== Saccharomyces cerevisiae YBL059W – Uncharacterized protein YBL059W ==

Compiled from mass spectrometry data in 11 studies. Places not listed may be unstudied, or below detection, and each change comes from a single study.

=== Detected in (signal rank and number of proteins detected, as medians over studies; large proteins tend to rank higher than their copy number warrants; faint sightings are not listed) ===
- cultured cells	rank 2600 of 4600 (2 studies, 2100 to 3000)

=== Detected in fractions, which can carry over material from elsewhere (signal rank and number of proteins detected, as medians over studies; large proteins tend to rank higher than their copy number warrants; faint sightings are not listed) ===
- cultured cells, mitochondria	rank 510 of 2700 (4 studies, 300 to 910)

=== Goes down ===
- clarified lysate of Saccharomyces cerevisiae BY4742 cells from log-phase culture | desiccated and rehydrated soluble fraction vs total lysate | quantified only in total lysate (n=3)

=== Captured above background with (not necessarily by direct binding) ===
- anti-V5 pull-downs of V5-Pdr3 from W303 yeast cells vs anti-V5 pull-downs from W303 yeast cells (no V5 tag control) | V5-Pdr3 pull-down vs untagged control, both under import stress | quantified only in import stress (n=2)
- Psd1-His containing complexes from mitochondria of Saccharomyces cerevisiae | Psd1-His vs untagged wild type | 110× (n=4)
- streptavidin pull-downs of biotinylated proteins from isolated mitochondria of Saccharomyces cerevisiae | intermembrane space APEX vs no APEX, wild type | quantified only in WT IMS-APEX (n=4)
- anti-HA immunoprecipitates from isolated mitochondria of Saccharomyces cerevisiae | Aim11-HA pull-down vs empty vector | quantified only in Aim11-HA (n=2)